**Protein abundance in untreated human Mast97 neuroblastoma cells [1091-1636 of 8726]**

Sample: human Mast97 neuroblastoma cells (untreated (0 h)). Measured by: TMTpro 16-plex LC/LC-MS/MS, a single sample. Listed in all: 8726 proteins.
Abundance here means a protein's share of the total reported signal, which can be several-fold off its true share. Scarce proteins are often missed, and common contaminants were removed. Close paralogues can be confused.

symbol	protein	abundance (ppm)
NFIB	Nuclear factor 1 B-type	150
GABARAP	Gamma-aminobutyric acid receptor-associated protein	150
NDUFS3	NADH dehydrogenase [ubiquinone] iron-sulfur protein 3, mitochondrial	150
RNASEH2A	Ribonuclease H2 subunit A	150
NUCKS1	Nuclear ubiquitous casein and cyclin-dependent kinase substrate 1	150
EIF2AK2	Interferon-induced, double-stranded RNA-activated protein kinase	150
CDC37	Hsp90 co-chaperone Cdc37	150
B4DKN9	cDNA FLJ57740, highly similar to Transforming protein RhoA	150
B4E1R7	Calcium-activated neutral proteinase 2	150
NOS1	Nitric oxide synthase 1	150
RAB3A	Ras-related protein Rab-3A	150
MRPL18	Large ribosomal subunit protein uL18m	150
USP11	Ubiquitin carboxyl-terminal hydrolase 11	150
CSTF2	Cleavage stimulation factor subunit 2	150
ZC3H15	Zinc finger CCCH domain-containing protein 15	150
CPNE3	Copine-3	150
TPP2	Tripeptidyl-peptidase 2	150
UFC1	Ubiquitin-fold modifier-conjugating enzyme 1	150
TIMM8B	Mitochondrial import inner membrane translocase subunit Tim8 B	150
HSP90AA4P	Putative heat shock protein HSP 90-alpha A4	150
GNB3	Guanine nucleotide-binding protein G(I)/G(S)/G(T) subunit beta-3	150
SLC25A24	Mitochondrial adenyl nucleotide antiporter SLC25A24	150
DDT	D-dopachrome decarboxylase	150
MLEC	Malectin	150
TLN2	Talin-2	150
ATP6V0D1	V-type proton ATPase subunit d 1	150
GCN1L1	GCN1 general control of amino-acid synthesis 1-like 1 (Yeast), isoform CRA_b	150
ADSS2	Adenylosuccinate synthetase isozyme 2	150
ARGLU1	Arginine and glutamate-rich protein 1	150
FUBP3	Far upstream element-binding protein 3	150
RAI14	Ankycorbin	150
RPL30	Large ribosomal subunit protein eL30	150
PSMA5	Proteasome subunit alpha type-5	150
EBNA1BP2	Probable rRNA-processing protein EBP2	150
AIDA	Axin interactor, dorsalization-associated protein	150
CAMK4	Calcium/calmodulin-dependent protein kinase type IV	150
NACA	Nascent polypeptide-associated complex subunit alpha, muscle-specific form	150
SAR1A	Small COPII coat GTPase SAR1A	150
B3KPS6	Tyrosine-protein kinase	150
TM9SF3	Transmembrane 9 superfamily member 3	150
ZNF207	BUB3-interacting and GLEBS motif-containing protein ZNF207	150
SOD2	Superoxide dismutase [Mn], mitochondrial	150
FMR1	Fragile X messenger ribonucleoprotein 1	150
TMED10	Transmembrane emp24 domain-containing protein 10	150
NUP62	Nuclear pore glycoprotein p62	150
CHMP5	Charged multivesicular body protein 5	150
ATP1B3	Sodium/potassium-transporting ATPase subunit beta-3	150
STOML2	Stomatin-like protein 2, mitochondrial	150
SLC25A12	Electrogenic aspartate/glutamate antiporter SLC25A12, mitochondrial	150
Q59EF6	Calcium-activated neutral proteinase 2	150
IRF2BP1	Interferon regulatory factor 2-binding protein 1	150
UBE2L3	Ubiquitin-conjugating enzyme E2 L3	150
DNAJC7	DnaJ homolog subfamily C member 7	140
ARFIP2	Arfaptin-2	140
PSMB2	Proteasome subunit beta type-2	140
TP53I3	Quinone oxidoreductase PIG3	140
ACTR1B	Beta-centractin	140
ZNF831	Zinc finger protein 831	140
GNA12	Guanine nucleotide-binding protein subunit alpha-12	140
PMPCB	Mitochondrial-processing peptidase subunit beta	140
NES	Nestin	140
MOGS	Mannosyl-oligosaccharide glucosidase	140
GLDC	Glycine dehydrogenase (decarboxylating), mitochondrial	140
LIMA1	LIM domain and actin-binding protein 1	140
ACAT1	Acetyl-CoA acetyltransferase, mitochondrial	140
TIPRL	TIP41-like protein	140
PAF1	RNA polymerase II-associated factor 1 homolog	140
AP1G1	AP-1 complex subunit gamma-1	140
GATAD2B	Transcriptional repressor p66-beta	140
RUFY3	Protein RUFY3	140
BDH2	Dehydrogenase/reductase SDR family member 6	140
TXNDC9	Thioredoxin domain-containing protein 9	140
JAM3	Junctional adhesion molecule C	140
ACTR1A	Alpha-centractin	140
GCN1	Stalled ribosome sensor GCN1	140
MAPT	Microtubule-associated protein tau	140
IQGAP1	Ras GTPase-activating-like protein IQGAP1	140
UBE2V1	Ubiquitin-conjugating enzyme E2 variant 1	140
SEC16A	Protein transport protein Sec16A	140
RBM39	RNA-binding protein 39	140
SNRNP70	U1 small nuclear ribonucleoprotein 70 kDa	140
PPIH	Peptidyl-prolyl cis-trans isomerase H	140
ATP5PF	ATP synthase peripheral stalk subunit F6, mitochondrial	140
OGDHL	2-oxoglutarate dehydrogenase-like, mitochondrial	140
CRNKL1	Crooked neck-like protein 1	140
POR	NADPH--cytochrome P450 reductase	140
LGALS1	Galectin-1	140
IRGQ_44079609_297aa		140
CTPS1	CTP synthase 1	140
DLAT	Dihydrolipoyllysine-residue acetyltransferase component of pyruvate dehydrogenase complex, mitochondrial	140
TRA2B	Transformer-2 protein homolog beta	140
UBAP2L	Ubiquitin-associated protein 2-like	140
SAMHD1	Deoxynucleoside triphosphate triphosphohydrolase SAMHD1	140
RBM4	RNA-binding protein 4	140
PABPC5	Polyadenylate-binding protein 5	140
PPP3CB	Serine/threonine-protein phosphatase 2B catalytic subunit beta isoform	140
RAB3D	Ras-related protein Rab-3D	140
RAB13	Ras-related protein Rab-13	140
TOMM34	Mitochondrial import receptor subunit TOM34	140
HSPA4L	Heat shock 70 kDa protein 4L	140
NOP14	Nucleolar protein 14	140
NDUFV2	NADH dehydrogenase [ubiquinone] flavoprotein 2, mitochondrial	140
POLR2A	DNA-directed RNA polymerase II subunit RPB1	140
AP1M1	AP-1 complex subunit mu-1	140
RAB3B	Ras-related protein Rab-3B	140
SMAD1	Mothers against decapentaplegic homolog 1	140
SBDS	Ribosome maturation protein SBDS	140
DCTN3	Dynactin subunit 3	140
EDC4	Enhancer of mRNA-decapping protein 4	140
CORO1B	Coronin-1B	140
PDCL3	Phosducin-like protein 3	140
TRA2A	Transformer-2 protein homolog alpha	140
UGP2	UTP--glucose-1-phosphate uridylyltransferase	140
Q9NXW1	BJ-HCC-24 tumor antigen	140
NCKAP1	Nck-associated protein 1	140
LAP3	Cytosol aminopeptidase	140
SNX6	Sorting nexin-6	130
DDX23	Probable ATP-dependent RNA helicase DDX23	130
SMAD5	Mothers against decapentaplegic homolog 5	130
CIRBP	Cold-inducible RNA-binding protein	130
RAB4A	Ras-related protein Rab-4A	130
IVD	Isovaleryl-CoA dehydrogenase, mitochondrial	130
MYL9	Myosin regulatory light polypeptide 9	130
LTA4H	Leukotriene A-4 hydrolase	130
SH3GL1	Endophilin-A2	130
MARK3	MAP/microtubule affinity-regulating kinase 3	130
PRRC2A	Protein PRRC2A	130
TMPO	Lamina-associated polypeptide 2, isoform alpha	130
TPD52L2	Tumor protein D54	130
NDUFA6	NADH dehydrogenase [ubiquinone] 1 alpha subcomplex subunit 6	130
RBM26	RNA-binding protein 26	130
PYCR2	Pyrroline-5-carboxylate reductase 2	130
RPS20	Small ribosomal subunit protein uS10	130
IGF2BP3	Insulin-like growth factor 2 mRNA-binding protein 3	130
MAP1A	Microtubule-associated protein 1A	130
NEDD8-MDP1	NEDD8	130
SLTM	SAFB-like transcription modulator	130
TRIP13	Pachytene checkpoint protein 2 homolog	130
FTH1	Ferritin heavy chain	130
FDXR	NADPH:adrenodoxin oxidoreductase, mitochondrial	130
NUP214	Nucleoporin 214kDa, isoform CRA_b	130
PSME1	Proteasome activator complex subunit 1	130
SCAMP3	Secretory carrier-associated membrane protein 3	130
KDM1A	Lysine-specific histone demethylase 1A	130
SEC22B	Vesicle-trafficking protein SEC22b	130
PRXL2A	Peroxiredoxin-like 2A	130
KDM1A_23346002_881aa		130
PSMB3	Proteasome subunit beta type-3	130
VAPA	Vesicle-associated membrane protein-associated protein A	130
HNRNPCL1	Heterogeneous nuclear ribonucleoprotein C-like 1	130
NLN	Neurolysin, mitochondrial	130
PCNP	PEST proteolytic signal-containing nuclear protein	130
UQCRFS1P1	Putative cytochrome b-c1 complex subunit Rieske-like protein 1	130
SPART	Spartin	130
NUP98	Nuclear pore complex protein Nup98-Nup96	130
PMPCA	Mitochondrial-processing peptidase subunit alpha	130
NCSTN	Nicastrin	130
CNN3	Calponin-3	130
PBK	Lymphokine-activated killer T-cell-originated protein kinase	130
PRMT1	Protein arginine N-methyltransferase 1	130
MAGOHB	Protein mago nashi homolog 2	130
PCBP4	Poly(rC)-binding protein 4	130
NCOR1	Nuclear receptor corepressor 1	130
SLC25A13	Electrogenic aspartate/glutamate antiporter SLC25A13, mitochondrial	130
MAD1L1	Mitotic spindle assembly checkpoint protein MAD1	130
HECTD1	E3 ubiquitin-protein ligase HECTD1	130
ECH1	Delta(3,5)-Delta(2,4)-dienoyl-CoA isomerase, mitochondrial	130
CMPK1	UMP-CMP kinase	130
CSNK1E	Casein kinase I isoform epsilon	130
SEPTIN8	Septin-8	130
EIF5B	Eukaryotic translation initiation factor 5B	130
AUP1	Lipid droplet-regulating VLDL assembly factor AUP1	130
PPP5C	Serine/threonine-protein phosphatase 5	130
CREB1	Cyclic AMP-responsive element-binding protein 1	130
AK1	Adenylate kinase isoenzyme 1	130
MYL6B	Myosin light chain 6B	130
TFAM	Transcription factor A, mitochondrial	130
ISOC1	Isochorismatase domain-containing protein 1	130
PHYHIPL	Phytanoyl-CoA hydroxylase-interacting protein-like	130
PPP1R10	Serine/threonine-protein phosphatase 1 regulatory subunit 10	130
DLST	Dihydrolipoyllysine-residue succinyltransferase component of 2-oxoglutarate dehydrogenase complex, mitochondrial	130
NDUFB4	NADH dehydrogenase [ubiquinone] 1 beta subcomplex subunit 4	130
IPO4	Importin-4	130
TEX10	Testis-expressed protein 10	130
HUWE1	E3 ubiquitin-protein ligase HUWE1	130
DIAPH1	Protein diaphanous homolog 1	130
OGDH	2-oxoglutarate dehydrogenase complex component E1	130
EIF3F	Eukaryotic translation initiation factor 3 subunit F	130
DNAJC9	DnaJ homolog subfamily C member 9	130
B4E132	cDNA FLJ53122, highly similar to ATP-dependent RNA helicase DDX3Y	130
SLC35F6	Solute carrier family 35 member F6	130
UQCRFS1	Cytochrome b-c1 complex subunit Rieske, mitochondrial	130
C1QBP	Complement component 1 Q subcomponent-binding protein, mitochondrial	130
REXO2	Oligoribonuclease, mitochondrial	130
CDC73	Parafibromin	130
EXOC1	Exocyst complex component 1	130
SYT1	Synaptotagmin-1	130
CACNA2D1	Voltage-dependent calcium channel subunit alpha-2/delta-1	130
COPZ1	Coatomer subunit zeta-1	130
CRTAP	Cartilage-associated protein	130
FKBP2	Peptidyl-prolyl cis-trans isomerase FKBP2	130
PITPNB	Phosphatidylinositol transfer protein beta isoform	130
ADAR	Double-stranded RNA-specific adenosine deaminase	130
GOLM1	Golgi membrane protein 1	130
STXBP4	Syntaxin-binding protein 4	130
CTNNA1	Catenin alpha-1	130
LSM14B	Protein LSM14 homolog B	120
DDX20	Probable ATP-dependent RNA helicase DDX20	120
EXOSC7	Exosome complex component RRP42	120
SRRM2	Serine/arginine repetitive matrix protein 2	120
NAA50	N-alpha-acetyltransferase 50	120
PALM	Paralemmin-1	120
MKI67	Proliferation marker protein Ki-67	120
RBM22	Pre-mRNA-splicing factor RBM22	120
ERLIN2	Erlin-2	120
PACSIN2	Protein kinase C and casein kinase substrate in neurons protein 2	120
UBE2E3	Ubiquitin-conjugating enzyme E2 E3	120
NCBP1	Nuclear cap-binding protein subunit 1	120
PPT1	Palmitoyl-protein thioesterase 1	120
ATP6V1E1	V-type proton ATPase subunit E 1	120
LARP1	La-related protein 1	120
CLTCL1	Clathrin heavy chain 2	120
P4HA1	Prolyl 4-hydroxylase subunit alpha-1	120
ITGA6	Integrin alpha-6	120
ACTL6B	Actin-like protein 6B	120
SLK	STE20-like serine/threonine-protein kinase	120
RIF1	Telomere-associated protein RIF1	120
MTAP	S-methyl-5'-thioadenosine phosphorylase	120
ARL3	ADP-ribosylation factor-like protein 3	120
GLYR1	Cytokine-like nuclear factor N-PAC	120
ASH2L	Set1/Ash2 histone methyltransferase complex subunit ASH2	120
PPIL1	Peptidyl-prolyl cis-trans isomerase-like 1	120
CCDC57	Coiled-coil domain-containing protein 57	120
NUP58	Nucleoporin p58/p45	120
MCTS1	Malignant T-cell-amplified sequence 1	120
GSTA4	Glutathione S-transferase A4	120
NOP2	28S rRNA (cytosine(4447)-C(5))-methyltransferase	120
MRPL24	Large ribosomal subunit protein uL24m	120
CDK11A	Cyclin-dependent kinase 11A	120
CDK11B	Cyclin-dependent kinase 11B	120
VAPB	Vesicle-associated membrane protein-associated protein B/C	120
STAG1	Cohesin subunit SA-1	120
NAT10	RNA cytidine acetyltransferase	120
POLR2B	DNA-directed RNA polymerase II subunit RPB2	120
RPL21	Large ribosomal subunit protein eL21	120
MRPS28	Small ribosomal subunit protein bS1m	120
AP3B2	AP-3 complex subunit beta-2	120
PRPF40B	Pre-mRNA-processing factor 40 homolog B	120
EIF4G2	Eukaryotic translation initiation factor 4 gamma 2	120
TMED4	Transmembrane emp24 domain-containing protein 4	120
MAPRE2	Microtubule-associated protein RP/EB family member 2	120
MAD2L1	Mitotic spindle assembly checkpoint protein MAD2A	120
UBE2E1	Ubiquitin-conjugating enzyme E2 E1	120
ST13	Hsc70-interacting protein	120
OPA1	Dynamin-like GTPase OPA1, mitochondrial	120
COMMD3-BMI1	COMMD3-BMI1 readthrough	120
DDAH2	Putative hydrolase DDAH2	120
TMEM108	Transmembrane protein 108	120
LUC7L3	Luc7-like protein 3	120
UBR4	E3 ubiquitin-protein ligase UBR4	120
SRPRA	Signal recognition particle receptor subunit alpha	120
EMC1	ER membrane protein complex subunit 1	120
A0A096LPI6	Utp12 domain-containing protein	120
IK	Protein Red	120
PIR	Pirin	120
ACADM	Medium-chain specific acyl-CoA dehydrogenase, mitochondrial	120
GATD3	Glutamine amidotransferase-like class 1 domain-containing protein 3, mitochondrial	120
PRPF38B	Pre-mRNA-splicing factor 38B	120
RSL1D1	Ribosomal L1 domain-containing protein 1	120
KLC2	Kinesin light chain 2	120
TSG101	Tumor susceptibility gene 101 protein	120
SMARCA2	SWI/SNF-related matrix-associated actin-dependent regulator of chromatin subfamily A member 2	120
Q7Z4R6	Prothymosin alpha	120
PPM1A	Protein phosphatase 1A	120
MRPL3	39S ribosomal protein L3, mitochondrial	120
GTPBP4	GTP-binding protein 4	120
NDUFA12	NADH dehydrogenase [ubiquinone] 1 alpha subcomplex subunit 12	120
SEC61A1	Protein transport protein Sec61 subunit alpha isoform 1	120
STRAP	Serine-threonine kinase receptor-associated protein	120
ARPIN	Arpin	120
RBM10	RNA-binding protein 10	120
RBM10_47004691_1036aa		120
CUL3	Cullin-3	120
HEATR1	HEAT repeat-containing protein 1	120
EMILIN1	EMILIN-1	120
TXLNG	Gamma-taxilin	120
RCN1	Reticulocalbin-1	120
MAP2	Microtubule-associated protein	120
ATXN2	Ataxin-2	120
METAP2	Methionine aminopeptidase 2	120
RAD18	E3 ubiquitin-protein ligase RAD18	120
RRS1	Ribosome biogenesis regulatory protein homolog	120
ALCAM	CD166 antigen	120
TFG_100432517_400aa		120
ASS1	Argininosuccinate synthase	120
GMFB	Glia maturation factor beta	120
TFG	Protein TFG	120
LSM14A	Protein LSM14 homolog A	120
GSPT1	Eukaryotic peptide chain release factor GTP-binding subunit ERF3A	120
TXNL4A	Thioredoxin-like protein 4A	120
NDUFS1	NADH-ubiquinone oxidoreductase 75 kDa subunit, mitochondrial	120
PCGF2	Polycomb group RING finger protein 2	120
MRPS22	Small ribosomal subunit protein mS22	120
ARHGAP20	Rho GTPase-activating protein 20	120
DYNC1I2	Cytoplasmic dynein 1 intermediate chain 2	110
LCLAT1	Lysocardiolipin acyltransferase 1	110
EIF5A	Eukaryotic translation initiation factor 5A-1	110
CHAF1A	Chromatin assembly factor 1 subunit A	110
VBP1	Prefoldin subunit 3	110
PDCD5	Programmed cell death protein 5	110
RGPD5	RANBP2-like and GRIP domain-containing protein 5/6	110
DKC1	H/ACA ribonucleoprotein complex subunit DKC1	110
CTNNA2	Catenin alpha-2	110
APMAP	Adipocyte plasma membrane-associated protein	110
PPP2R5D	Serine/threonine-protein phosphatase 2A 56 kDa regulatory subunit delta isoform	110
MAP1S	Microtubule-associated protein 1S	110
CUX1	Homeobox protein cut-like 1	110
RGPD3	RanBP2-like and GRIP domain-containing protein 3	110
MRPL37	Large ribosomal subunit protein mL37	110
TRIM33	E3 ubiquitin-protein ligase TRIM33	110
DST	Dystonin	110
AHNAK	Neuroblast differentiation-associated protein AHNAK	110
CPLX2	Complexin-2	110
TRIM24	Transcription intermediary factor 1-alpha	110
TRIM24_138145170_1091aa		110
MIA3	Transport and Golgi organization protein 1 homolog	110
GLRX3	Glutaredoxin-3	110
TCF3	Transcription factor E2-alpha	110
RO60	RNA-binding protein RO60	110
WIZ	Protein Wiz	110
PTCD3	Small ribosomal subunit protein mS39	110
GNL3	Guanine nucleotide-binding protein-like 3	110
RPRD1A	Regulation of nuclear pre-mRNA domain-containing protein 1A	110
DARS2	Aspartate--tRNA ligase, mitochondrial	110
GEMIN4	Gem-associated protein 4	110
UTP4	U3 small nucleolar RNA-associated protein 4 homolog	110
RBM17	Splicing factor 45	110
RPN2	Dolichyl-diphosphooligosaccharide--protein glycosyltransferase subunit 2	110
HGS	Hepatocyte growth factor-regulated tyrosine kinase substrate	110
LANCL1	Glutathione S-transferase LANCL1	110
ARID2	AT-rich interactive domain-containing protein 2	110
YTHDF3	YTH domain-containing family protein 3	110
RBMXL2	RNA-binding motif protein, X-linked-like-2	110
PPP1R12A	Protein phosphatase 1 regulatory subunit 12A	110
TMOD1	Tropomodulin-1	110
RBBP5	Retinoblastoma-binding protein 5	110
SEC61B	Protein transport protein Sec61 subunit beta	110
MGME1	Mitochondrial genome maintenance exonuclease 1	110
TIMM44	Mitochondrial import inner membrane translocase subunit TIM44	110
CGGBP1	CGG triplet repeat-binding protein 1	110
CCDC86	Coiled-coil domain-containing protein 86	110
RAB35	Ras-related protein Rab-35	110
PALM2AKAP2	PALM2-AKAP2 fusion protein	110
UCHL5	Ubiquitin carboxyl-terminal hydrolase isozyme L5	110
UBE2E2	Ubiquitin-conjugating enzyme E2 E2	110
GNPDA1	Glucosamine-6-phosphate deaminase 1	110
SDHB	Succinate dehydrogenase [ubiquinone] iron-sulfur subunit, mitochondrial	110
WARS1	Tryptophan--tRNA ligase, cytoplasmic	110
ACTN2	Alpha-actinin-2	110
DUT	Deoxyuridine 5'-triphosphate nucleotidohydrolase, mitochondrial	110
ZMPSTE24	CAAX prenyl protease 1 homolog	110
IMPDH1	Inosine-5'-monophosphate dehydrogenase 1	110
PTBP3	Polypyrimidine tract-binding protein 3	110
RRP1	Ribosomal RNA processing protein 1 homolog A	110
ROCK1	Rho-associated protein kinase 1	110
CSNK2A1	Casein kinase II subunit alpha	110
DIDO1	Death-inducer obliterator 1	110
SLC7A5	Large neutral amino acids transporter small subunit 1	110
FLOT2	Flotillin-2	110
MICOS13	MICOS complex subunit MIC13	110
PDCD11	Protein RRP5 homolog	110
CRYZ	Quinone oxidoreductase	110
SUGT1	Protein SGT1 homolog	110
PRP4K	Serine/threonine-protein kinase PRP4 homolog	110
UTP15	U3 small nucleolar RNA-associated protein 15 homolog	110
RBPJ	Recombining binding protein suppressor of hairless	110
A8K7N0	60S ribosomal protein L14	110
NDC80	Kinetochore protein NDC80 homolog	110
EHMT2	Histone-lysine N-methyltransferase EHMT2	110
EIF2B2	Translation initiation factor eIF2B subunit beta	110
ADD2	Beta-adducin	110
RPL14	Large ribosomal subunit protein eL14	110
RBM3	RNA-binding protein 3	110
GIGYF2	GRB10-interacting GYF protein 2	110
EWSR1	RNA-binding protein EWS	110
DCPS	m7GpppX diphosphatase	110
TNKS1BP1	182 kDa tankyrase-1-binding protein	110
YTHDF2	YTH domain-containing family protein 2	110
SF3B4	Splicing factor 3B subunit 4	110
VPS35	Vacuolar protein sorting-associated protein 35	110
B4DMH3	Coronin	110
RAB15	Ras-related protein Rab-15	110
HNRNPUL1	Heterogeneous nuclear ribonucleoprotein U-like protein 1	110
CORO1C	Coronin-1C	110
SACM1L	Phosphatidylinositol-3-phosphatase SAC1	110
TWNK	Twinkle mtDNA helicase	100
DHFR	Dihydrofolate reductase	100
CDK6	Cyclin-dependent kinase 6	100
ARHGEF7	Rho guanine nucleotide exchange factor 7	100
SEC61A2	Protein transport protein Sec61 subunit alpha isoform 2	100
OGA	Protein O-GlcNAcase	100
SKIC3	Superkiller complex protein 3	100
SKP1	S-phase kinase-associated protein 1	100
CKMT1A	Creatine kinase U-type, mitochondrial	100
MRPL43	Large ribosomal subunit protein mL43	100
MGEA5_103577868_946aa		100
PIP4K2B	Phosphatidylinositol 5-phosphate 4-kinase type-2 beta	100
OXCT1	Succinyl-CoA:3-ketoacid coenzyme A transferase 1, mitochondrial	100
GRIPAP1	GRIP1-associated protein 1	100
USP9Y	Ubiquitin carboxyl-terminal hydrolase 9Y	100
CSNK1D	Casein kinase I isoform delta	100
CAB39L	Calcium-binding protein 39-like	100
TBCC	Tubulin-specific chaperone C	100
RBBP6	E3 ubiquitin-protein ligase RBBP6	100
NOP53	Ribosome biogenesis protein NOP53	100
DNAJC13	DnaJ homolog subfamily C member 13	100
ZC3H11A	Zinc finger CCCH domain-containing protein 11A	100
CENPF	Centromere protein F	100
TSC22D3	TSC22 domain family protein 3	100
ACSS2	Acetyl-coenzyme A synthetase, cytoplasmic	100
PSMD5	26S proteasome non-ATPase regulatory subunit 5	100
CLASP2	CLIP-associating protein 2	100
TLE4	Transducin-like enhancer protein 4	100
CDC23	Cell division cycle protein 23 homolog	100
FABP5	Fatty acid-binding protein 5	100
WNK1	Serine/threonine-protein kinase WNK1	100
MAPK3	Mitogen-activated protein kinase 3	100
USP9X	Ubiquitin carboxyl-terminal hydrolase 9X	100
DIS3	Exosome complex exonuclease RRP44	100
HMGN1	Non-histone chromosomal protein HMG-14	100
KIF11	Kinesin-like protein KIF11	100
PTMS	Parathymosin	100
LUC7L	Putative RNA-binding protein Luc7-like 1	100
MSI2	RNA-binding protein Musashi homolog 2	100
CALD1	Caldesmon	100
GAP43	Neuromodulin	100
CARHSP1	Calcium-regulated heat-stable protein 1	100
EHD1	EH domain-containing protein 1	100
HELLS	Lymphoid-specific helicase	100
OGT	UDP-N-acetylglucosamine--peptide N-acetylglucosaminyltransferase 110 kDa subunit	100
DPP3	Dipeptidyl peptidase 3	100
DHCR7	7-dehydrocholesterol reductase	100
SURF6	Surfeit locus protein 6	100
HMGN1_40720923_127aa		100
PLRG1	Pleiotropic regulator 1	100
POLA1	DNA polymerase alpha catalytic subunit	100
POLDIP2	Polymerase delta-interacting protein 2	100
CDC27	Cell division cycle protein 27 homolog	100
EPM2AIP1	EPM2A-interacting protein 1	100
ROCK2	Rho-associated protein kinase 2	100
USP22	Ubiquitin carboxyl-terminal hydrolase 22	100
PYGL	Glycogen phosphorylase, liver form	100
SUMO1	Small ubiquitin-related modifier 1	100
CENPV	Centromere protein V	100
PAIP1	Polyadenylate-binding protein-interacting protein 1	100
WDR36	WD repeat-containing protein 36	100
COPS4	COP9 signalosome complex subunit 4	100
THOP1	Thimet oligopeptidase	100
NOP56	Nucleolar protein 56	99
XPO5	Exportin-5	99
COLGALT1	Procollagen galactosyltransferase 1	99
RAP1B	Ras-related protein Rap-1b	99
RFTN1	Raftlin	99
GNA11	Guanine nucleotide-binding protein subunit alpha-11	99
MRPS35	Small ribosomal subunit protein mS35	99
PIP4K2A	Phosphatidylinositol 5-phosphate 4-kinase type-2 alpha	99
PPHLN1	Periphilin-1	99
WDR45B	WD repeat domain phosphoinositide-interacting protein 3	99
CTNNBL1	Beta-catenin-like protein 1	99
RBM4B	RNA-binding protein 4B	98
RAB8B	Ras-related protein Rab-8B	98
WDR3	WD repeat-containing protein 3	98
GRPEL1	GrpE protein homolog 1, mitochondrial	98
CPT2	Carnitine O-palmitoyltransferase 2, mitochondrial	98
MARK2	Serine/threonine-protein kinase MARK2	98
TWF1	Twinfilin-1	98
ZFHX3	Zinc finger homeobox protein 3	98
KIF1A	Kinesin-like protein KIF1A	98
MTPAP	Poly(A) RNA polymerase, mitochondrial	98
TOMM20	Mitochondrial import receptor subunit TOM20 homolog	98
RPA1	Replication protein A 70 kDa DNA-binding subunit	98
PRMT5	Protein arginine N-methyltransferase 5	98
CUL4B	Cullin-4B	98
SFXN1	Sideroflexin-1	98
STAM	Signal transducing adapter molecule 1	97
SH3PXD2B	SH3 and PX domain-containing protein 2B	97
B7Z2W3	cDNA FLJ54432, highly similar to Alpha-actinin-1	97
CPD	Carboxypeptidase D	97
ASNS	Asparagine synthetase [glutamine-hydrolyzing]	97
TPX2	Targeting protein for Xklp2	97
EIF3B	Eukaryotic translation initiation factor 3 subunit B	97
SACS	Sacsin	97
POLR1E	DNA-directed RNA polymerase I subunit RPA49	97
FKBP10	Peptidyl-prolyl cis-trans isomerase FKBP10	97
CUTA	Protein CutA	97
VIRMA	Protein virilizer homolog	97
FAF2	FAS-associated factor 2	97
TBC1D5	TBC1 domain family member 5	97
PHOX2B	Paired mesoderm homeobox protein 2B	97
MRPL53	Large ribosomal subunit protein mL53	97
PWP2	Periodic tryptophan protein 2 homolog	97
CLIC4	Chloride intracellular channel protein 4	97
GFM1	Elongation factor G, mitochondrial	96
CLIC1	Chloride intracellular channel protein 1	96
NOMO2	BOS complex subunit NOMO2	96
NOMO3	BOS complex subunit NOMO3	96
MRPL21	Large ribosomal subunit protein bL21m	96
MMAB	Corrinoid adenosyltransferase MMAB	96
CSTF3	Cleavage stimulation factor subunit 3	96
SYNJ2BP	Synaptojanin-2-binding protein	96
ZC3H4	Zinc finger CCCH domain-containing protein 4	96
NOMO1	BOS complex subunit NOMO1	96
BUB3	Mitotic checkpoint protein BUB3	96
OAT	Ornithine aminotransferase, mitochondrial	96
NCBP2	Nuclear cap-binding protein subunit 2	96
RPRD2	Regulation of nuclear pre-mRNA domain-containing protein 2	95
HCFC1	Host cell factor 1	95
PYGM	Glycogen phosphorylase, muscle form	95
EXOC4	Exocyst complex component 4	95
ABCD3	ATP-binding cassette sub-family D member 3	95
THOC2	THO complex subunit 2	95
GGH	Gamma-glutamyl hydrolase	95
PSMA8	Proteasome subunit alpha-type 8	95
OTUD6B	Deubiquitinase OTUD6B	95
LDAH	Lipid droplet-associated hydrolase	95
IGF2BP2	Insulin-like growth factor 2 mRNA-binding protein 2	95
ZRANB2	Zinc finger Ran-binding domain-containing protein 2	95
SYMPK	Symplekin	94
EPS15L1	Epidermal growth factor receptor substrate 15-like 1	94
DNAJC3	DnaJ homolog subfamily C member 3	94
DDX50	ATP-dependent RNA helicase DDX50	94
PRAF2	PRA1 family protein 2	94
ATF7IP	Activating transcription factor 7-interacting protein 1	94
GSPT2	Eukaryotic peptide chain release factor GTP-binding subunit ERF3B	94
OTUB1	Ubiquitin thioesterase OTUB1	94
ISY1	Pre-mRNA-splicing factor ISY1 homolog	94
CHAMP1	Chromosome alignment-maintaining phosphoprotein 1	94
CNP	2',3'-cyclic-nucleotide 3'-phosphodiesterase	94
EMD	Emerin	94
MACF1	Microtubule-actin cross-linking factor 1, isoforms 1/2/3/4/5	94
YLPM1	YLP motif-containing protein 1	94
MRPS16	Small ribosomal subunit protein bS16m	94
RNF214	RING finger protein 214	94
SARM1	NAD(+) hydrolase SARM1	93
TMX3	Protein disulfide-isomerase TMX3	93
ORC5	Origin recognition complex subunit 5	93